## Vdac2 (Non-selective voltage-gated ion channel VDAC2) in Mus musculus [Q60930] (entries 1 to 292 of 584)

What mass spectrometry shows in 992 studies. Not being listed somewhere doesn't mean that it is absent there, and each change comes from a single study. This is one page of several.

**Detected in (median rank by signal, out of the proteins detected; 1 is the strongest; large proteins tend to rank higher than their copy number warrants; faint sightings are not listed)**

- hepatoma cells	#28 of 8600 (1 study)
- liver-recruited macrophages	#39 of 4600 (1 study)
- gastric epithelial cells	#38 of 4400 (1 study)
- GT1-7 cells	#40 of 3700 (1 study)
- lymph node fibroblastic reticular cells	#35 of 2800 (1 study)
- intestinal epithelial cells	#60 of 7300 (1 study)
- microglia	#53 of 5600 (10 studies, middle half 44 to 85)
- IMG microglial cells	#68 of 7700 (2 studies, 67 to 68)
- macrophages	#70 of 5500 (2 studies, 47 to 92)
- round spermatids	#76 of 6100 (2 studies, 64 to 87)
- frontal cortex	#67 of 4200 (3 studies, 19 to 260)
- back skin dermis	#46 of 1900 (1 study)
- kidney glomerulus	#100 of 8800 (1 study)
- ear dermis	#50 of 2000 (1 study)
- colon epithelial cells	#79 of 4700 (5 studies, 35 to 400)
- small intestine epithelium	#78 of 4200 (2 studies, 46 to 110)
- olfactory bulb	#73 of 3600 (3 studies, 19 to 210)
- stomach	#110 of 7700 (3 studies, 70 to 220)
- right atrium	#92 of 5500 (2 studies, 60 to 120)
- brainstem	#88 of 5000 (2 studies, 86 to 91)
- forebrain excitatory neurons	#86 of 4700 (1 study)
- left atrium	#92 of 5300 (2 studies, 61 to 120)
- astrocytes	#110 of 6800 (2 studies, 63 to 150)
- cardiac outflow tract	#100 of 6200 (1 study)
- glomeruli	#130 of 9700 (1 study)
- podocytes	#99 of 5500 (2 studies, 73 to 120)
- alveolar macrophages	#86 of 4000 (1 study)
- spinal cord macrophages	#130 of 8400 (1 study)
- testis	#100 of 5200 (9 studies, middle half 60 to 220)
- primary neurons	#100 of 5000 (2 studies, 96 to 100)
- cerebral microvessels	#70 of 2300 (1 study)
- mini-oocytes	#110 of 6000 (1 study)
- pancreatic islets	#110 of 5500 (7 studies, 91 to 410)
- J774A.1 cells	#84 of 3200 (2 studies, 70 to 99)
- dentate gyrus	#92 of 3800 (2 studies, 71 to 110)
- colon epithelium (Mus musculus with Citrobacter rodentium)	#120 of 6300 (1 study)
- cultured microglia	#130 of 7000 (1 study)
- immortalized bone marrow-derived macrophages	#110 of 4400 (5 studies, 74 to 1000)
- spinal cord stem cell cultures	#120 of 4900 (1 study)
- corpus callosum	#120 of 5100 (2 studies, 100 to 140)
- spinal cord neural stem cells	#120 of 5400 (1 study)
- cortical GFP-negative cells	#110 of 3900 (2 studies, 56 to 160)
- bone marrow-derived macrophages (Mus musculus with Mycobacterium avium)	#79 of 2100 (1 study)
- bone marrow-derived dendritic cells	#92 of 2900 (2 studies, 84 to 100)
- marginal zone B cells	#120 of 4900 (1 study)
- splenic marginal zone B cells	#120 of 4900 (1 study)
- hippocampal neurons	#150 of 7300 (2 studies, 130 to 170)
- cortical cultures (Mus musculus with Human alphaherpesvirus 1)	#110 of 4100 (1 study)
- bone marrow-derived dendritic cells (Mus musculus with Murine coronavirus)	#91 of 2600 (1 study)
- intestinal villus	#58 of 1000 (1 study)
- 3T3-L1 adipocytes	#100 of 3000 (1 study)
- glomerular endothelial cells	#120 of 4000 (1 study)
- hematopoietic progenitor cells	#150 of 6600 (1 study)
- Hoxb8-derived macrophages	#140 of 5100 (2 studies, 83 to 190)
- cecal submucosal edema	#87 of 2100 (1 study)
- Neuro-2a cells	#140 of 5200 (4 studies, 110 to 180)
- inhibitory forebrain neurons	#120 of 3800 (1 study)
- mixed forebrain culture	#110 of 3300 (1 study)
- ventral tegmental area	#110 of 3200 (1 study)
- brain endothelial cells	#110 of 3100 (7 studies, 68 to 250)
- splenic red pulp macrophages	#160 of 6400 (1 study)
- prefrontal cortex	#150 of 5600 (4 studies, 39 to 350)
- neural retina	#160 of 6200 (2 studies, 150 to 170)
- mesangial cells	#120 of 3500 (1 study)
- right ventricle	#140 of 4800 (4 studies, 76 to 160)
- extensor digitorum longus muscle	#120 of 3400 (2 studies, 98 to 140)
- superior mesenteric artery	#100 of 2400 (1 study)
- cardiomyocytes	#80 of 1600 (4 studies, 40 to 160)
- immortalized macrophages	#120 of 3400 (2 studies, 98 to 140)
- striatum	#140 of 4700 (11 studies, middle half 94 to 280)
- cerebellum	#120 of 3400 (13 studies, middle half 100 to 170)
- Purkinje cells	#110 of 2600 (1 study)
- BV-2 cells	#160 of 6000 (5 studies, 110 to 1900)
- preosteoclasts	#160 of 5600 (1 study)
- spinal cord	#120 of 3300 (6 studies, 82 to 2000)
- cultured hippocampal neurons	#140 of 4400 (1 study)
- thalamus	#150 of 5200 (2 studies, 120 to 190)
- Hepa 1-6 cells	#170 of 6100 (2 studies, 150 to 190)
- adipose tissue	#180 of 6500 (1 study)
- left ventricle	#150 of 4600 (7 studies, 67 to 200)
- cerebral cortex	#150 of 4400 (16 studies, middle half 100 to 280)
- motor cortex	#100 of 2100 (1 study)
- hypothalamus	#140 of 3900 (9 studies, middle half 120 to 170)
- Hoxb8-FL cells	#120 of 2600 (1 study)
- C2C12 myotubes	#140 of 3700 (4 studies, 66 to 230)
- KPK cells	#140 of 3700 (1 study)
- hippocampus	#150 of 4100 (49 studies, middle half 100 to 200)
- glomerulus	#160 of 4200 (5 studies, 19 to 290)
- heart	#140 of 3300 (40 studies, middle half 120 to 180)
- thymus	#210 of 7800 (3 studies, 160 to 230)
- ovary	#200 of 6900 (2 studies, 190 to 220)
- intestinal organoids	#160 of 4600 (3 studies, 99 to 200)
- Y1 cells	#140 of 3400 (1 study)
- MIN6 cells	#190 of 5600 (2 studies, 150 to 220)
- EpH4 cells	#100 of 1800 (1 study)
- muscle	#150 of 3500 (3 studies, 120 to 220)
- BMA3.1A7 cells	#190 of 5500 (1 study)
- nucleus accumbens	#100 of 1700 (4 studies, 84 to 1700)
- gonadal white adipocytes	#220 of 7600 (1 study)
- tenocytes	#200 of 6200 (1 study)
- AML12 cells	#160 of 4100 (3 studies, 140 to 300)
- reprogrammed hepatocytes	#160 of 3800 (1 study)
- brown adipose tissue	#160 of 3800 (12 studies, middle half 130 to 200)
- brain	#170 of 4400 (46 studies, middle half 110 to 330)
- medial forebrain bundle	#100 of 1500 (1 study)
- bone marrow-derived macrophages	#160 of 3600 (13 studies, middle half 91 to 220)
- heart left ventricle	#130 of 2500 (8 studies, middle half 130 to 180)
- pluripotent stem cells	#220 of 7000 (1 study)
- submandibular gland	#160 of 3900 (1 study)
- peritoneal macrophages	#220 of 6800 (1 study)
- B cells	#210 of 6000 (3 studies, 200 to 1500)
- trachea	#96 of 1300 (1 study)
- ML-1 cells	#220 of 7000 (1 study)
- medial prefrontal cortex	#130 of 2400 (1 study)
- kidney tubules	#210 of 6100 (2 studies, 100 to 320)
- hippocampal CA pyramidal cell layer	#170 of 3800 (1 study)
- lineage-negative bone marrow cells	#180 of 4000 (1 study)
- spleen B cells	#220 of 5900 (2 studies, 210 to 220)
- skeletal muscle	#150 of 3000 (18 studies, middle half 130 to 230)
- kidney	#190 of 4600 (29 studies, middle half 150 to 270)
- dorsal root ganglion	#250 of 7900 (3 studies)
- nucleus pulposus	#190 of 4300 (1 study)
- ventral mesencephalon	#110 of 1500 (1 study)
- jejunum	#190 of 4500 (4 studies, 25 to 400)
- suprachiasmatic nucleus	#110 of 1500 (1 study)
- osteoclasts	#170 of 3400 (1 study)
- pulmonary artery smooth muscle cells	#140 of 2200 (1 study)
- Hoxb8-derived neutrophils	#180 of 3900 (1 study)
- MEF cells	#210 of 5100 (1 study)
- sublingual gland	#180 of 3900 (1 study)
- pericytes	#210 of 5000 (1 study)
- cortex	#150 of 2500 (5 studies, 110 to 400)
- cecum	#190 of 4200 (1 study)
- thoracic aorta	#200 of 4400 (2 studies, 170 to 220)
- skin fibroblasts	#220 of 5400 (1 study)
- circle of Willis	#190 of 4000 (1 study)
- spleen	#230 of 6100 (13 studies, middle half 210 to 430)
- leukemia stem cells	#230 of 6100 (2 studies, 180 to 290)
- caudate putamen	#120 of 1500 (1 study)
- C2C12 cells	#240 of 6100 (2 studies, 210 to 270)
- dentate gyrus granule cell layer	#190 of 3700 (1 study)
- γδT17 cells	#250 of 6100 (1 study)
- RAW264.7 cells	#200 of 3800 (6 studies, 120 to 460)
- calvaria	#220 of 4600 (1 study)
- proximal colon	#250 of 5900 (1 study)
- reticulocytes	#140 of 2000 (1 study)
- peritoneal mast cells	#220 of 4700 (1 study)
- soleus muscle	#170 of 2700 (9 studies, middle half 140 to 180)
- distal colon	#250 of 6000 (1 study)
- natural killer cells	#220 of 4600 (2 studies, 190 to 250)
- heart infarct border zone	#180 of 2900 (1 study)
- intestine	#260 of 6000 (4 studies, 130 to 460)
- colon	#190 of 3300 (12 studies, middle half 160 to 250)
- quadriceps muscle	#190 of 3100 (3 studies, 110 to 260)
- RAW264.7 cells (Mus musculus with Streptococcus suis)	#180 of 2800 (1 study)
- pancreatic epithelial cells	#250 of 5400 (1 study)
- intestinal smooth muscle	#110 of 960 (1 study)
- retina	#190 of 3000 (16 studies, middle half 110 to 300)
- CGR8 cells	#270 of 6000 (1 study)
- MutuDC cells	#280 of 6400 (1 study)
- small intestine	#250 of 5200 (3 studies, 65 to 1500)
- T cells	#250 of 5100 (4 studies, 180 to 310)
- fetal liver HSPCs	#210 of 3800 (1 study)
- gastrocnemius muscle	#170 of 2300 (8 studies, middle half 140 to 180)
- diaphragm	#280 of 6100 (1 study)
- hippocampal slice culture	#150 of 1800 (1 study)
- blood progenitor cells	#330 of 8300 (1 study)
- aortic root	#180 of 2400 (1 study)
- bEnd.3 cells	#270 of 5300 (2 studies, 220 to 330)
- liver sinusoidal endothelial cells	#300 of 6500 (1 study)
- cytotoxic T cells	#310 of 6600 (5 studies, 230 to 330)
- lung	#270 of 5000 (21 studies, middle half 200 to 430)
- bone marrow neutrophils	#240 of 3700 (4 studies, 160 to 540)
- muscle-tendon junction	#230 of 3400 (1 study)
- tibialis anterior muscle	#170 of 1900 (4 studies, 130 to 210)
- sciatic nerve	#290 of 5500 (6 studies, 160 to 1600)
- embryonic fibroblasts	#280 of 4800 (26 studies, middle half 200 to 470)
- LM3 cells	#300 of 5800 (1 study)
- skeletal muscle fibers	#160 of 1700 (2 studies, 120 to 200)
- CD8+ T cells	#320 of 6500 (15 studies, middle half 270 to 520)
- blood basophils	#240 of 3700 (1 study)
- lymph node T cells	#340 of 7000 (1 study)
- cortical neurons	#280 of 4900 (9 studies, middle half 130 to 360)
- primary myoblasts	#290 of 5000 (2 studies, 140 to 440)
- gastruloids	#290 of 5000 (1 study)
- cortico-hippocampal neurons	#250 of 3800 (1 study)
- granulosa cells	#230 of 3200 (1 study)
- flexor digitorum brevis muscle	#170 of 1700 (1 study)
- activated B cells	#360 of 7800 (2 studies, 340 to 380)
- forearm bone	#330 of 6400 (1 study)
- Hoxb8 progenitor cells	#290 of 4800 (1 study)
- colon (Mus musculus with Citrobacter rodentium)	#290 of 4700 (1 study)
- preCFU-E bone marrow progenitors	#280 of 4400 (1 study)
- subcutaneous white adipose tissue	#330 of 6100 (3 studies, 310 to 380)
- epididymal white adipose tissue	#300 of 4800 (5 studies, 200 to 580)
- calvarial osteoblasts	#300 of 4800 (1 study)
- pancreatic cancer organoids	#310 of 5100 (1 study)
- monocytic MDSCs	#190 of 1900 (1 study)
- large intestine	#370 of 7300 (1 study)
- cortical thymic epithelial cells	#240 of 2900 (1 study)
- CT26 cells	#200 of 2100 (1 study)
- cancer-associated fibroblasts	#320 of 5500 (1 study)
- pelvis	#340 of 6100 (1 study)
- feces (microbial community with Mus musculus)	#120 of 720 (2 studies, 110 to 120)
- T-cell blasts	#290 of 4100 (1 study)
- N9 microglia	#360 of 6300 (1 study)
- forebrain	#310 of 4700 (2 studies, 300 to 330)
- blastocyst	#300 of 4200 (5 studies, 180 to 310)
- neural progenitor cells	#290 of 4000 (2 studies, 200 to 380)
- middle cerebral artery	#150 of 1100 (1 study)
- lung neutrophils	#300 of 4000 (2 studies, 110 to 490)
- heart endothelial cells	#140 of 820 (1 study)
- embryonic stem cells	#330 of 4900 (26 studies, middle half 240 to 380)
- lung fibroblasts	#400 of 7100 (1 study)
- fibroblasts	#390 of 6400 (2 studies, 280 to 490)
- lung tumor	#340 of 5000 (2 studies, 120 to 560)
- triceps brachii muscle	#220 of 2000 (1 study)
- CD4+ T cells	#380 of 6100 (9 studies, middle half 240 to 590)
- paw skin	#400 of 6900 (2 studies, 400 to 410)
- lung endothelial cells	#150 of 900 (1 study)
- pancreas	#250 of 2700 (5 studies, 50 to 680)
- embryo	#360 of 5400 (2 studies, 280 to 440)
- naive CD8+ T cells	#340 of 4700 (2 studies, 200 to 480)
- retinal progenitor cells	#340 of 4700 (1 study)
- colon enterocytes	#200 of 1500 (1 study)
- liver endothelial cells	#320 of 4100 (1 study)
- gonadal adipose tissue	#410 of 6400 (1 study)
- head	#390 of 5800 (1 study)
- somites	#450 of 7500 (1 study)
- CLU177 cells	#330 of 4100 (1 study)
- small cell lung cancer cells	#400 of 5700 (1 study)
- bone marrow pro/pre-B cells	#340 of 4200 (1 study)
- KP-1 cells	#320 of 3600 (1 study)
- lung adenocarcinoma cells	#390 of 5500 (1 study)
- AML cells	#400 of 5600 (1 study)
- LSK hematopoietic stem and progenitor cells	#210 of 1500 (1 study)
- anterior presomitic mesoderm	#460 of 7500 (1 study)
- germinal vesicle oocytes	#330 of 3800 (2 studies, 310 to 340)
- late 2-cell embryo	#380 of 5200 (2 studies, 330 to 440)
- activated T cells	#250 of 2300 (1 study)
- sperm	#350 of 4200 (3 studies, 100 to 400)
- peritoneal exudate cells	#370 of 4700 (1 study)
- skeletal muscle endothelial cells	#150 of 810 (1 study)
- Pfa1 cells	#350 of 4100 (1 study)
- NIH-3T3 cells	#370 of 4600 (8 studies, middle half 350 to 440)
- late 1-cell embryo	#400 of 5200 (2 studies)
- preMegE bone marrow progenitors	#360 of 4200 (1 study)
- cortical projection neurons	#210 of 1400 (1 study)
- neural stem cells	#330 of 3600 (4 studies, 190 to 480)
- PMJ2-R cells	#110 of 370 (1 study)
- morula	#280 of 2400 (4 studies, 200 to 370)
- pancreatic beta cells	#300 of 2700 (2 studies, 240 to 360)
- pancreatic cancer cells	#480 of 7100 (1 study)
- cortical astrocytes	#360 of 3900 (2 studies, 200 to 520)
- colonic mucus	#220 of 1500 (1 study)
- blood myeloid cells	#450 of 6000 (1 study)
- LLC cells	#430 of 5500 (1 study)
- bone marrow	#300 of 2600 (5 studies, 210 to 370)
- B16-F10 cells	#510 of 7400 (1 study)
- alveolar type 2 cells	#360 of 3700 (1 study)
- prostate	#330 of 3100 (2 studies, 280 to 380)
- posterior presomitic mesoderm	#510 of 7400 (1 study)
- tail tendon	#290 of 2300 (1 study)
- intestinal crypt (Paneth cell-enriched)	#190 of 1000 (1 study)
- 2-cell embryo	#260 of 1800 (2 studies, 250 to 280)
- cortical cultures	#320 of 2700 (2 studies, 120 to 530)
- aorta	#330 of 2800 (6 studies, 130 to 460)
- spermatocytes	#530 of 7000 (1 study)
- embryo head	#540 of 7400 (1 study)
- embryonic cerebral cortex	#500 of 6200 (2 studies, 300 to 710)
- primary hepatocytes	#460 of 4900 (2 studies, 290 to 630)
- neuroblastoma tumor	#600 of 8200 (2 studies, 240 to 950)
- activated splenocytes	#470 of 5000 (1 study)
- cortical neurons (Mus musculus with West Nile virus)	#460 of 4800 (1 study)
- colon absorptive progenitor cells	#270 of 1600 (1 study)
- embryonic heart ventricle	#150 of 500 (1 study)
- intestinal crypts	#410 of 3800 (2 studies, 71 to 740)
- oocytes	#300 of 2000 (9 studies, middle half 280 to 340)
- cone photoreceptors	#220 of 1100 (1 study)
- gonadal white adipose tissue	#220 of 1000 (1 study)
- pre-B cells	#370 of 3000 (2 studies, 330 to 400)
- lung tumor-derived cells	#290 of 1800 (1 study)
- kidney (Mus musculus with Mouse kidney parvovirus)	#310 of 2100 (1 study)
- muscle stem cells	#520 of 5900 (2 studies, 150 to 900)
- 4-cell embryo	#280 of 1700 (4 studies, 270 to 400)
- MII oocytes	#420 of 3800 (4 studies, 310 to 470)
- Ba/F3 cells	#480 of 4900 (3 studies, 310 to 540)
- colon secretory progenitor cells	#230 of 1100 (1 study)
- hepatocytes	#420 of 3600 (6 studies, 150 to 2400)
- carotid artery	#120 of 300 (1 study)
- 8-cell embryo	#310 of 1900 (4 studies, 260 to 320)
- mIMCD-3 cells	#510 of 5100 (2 studies)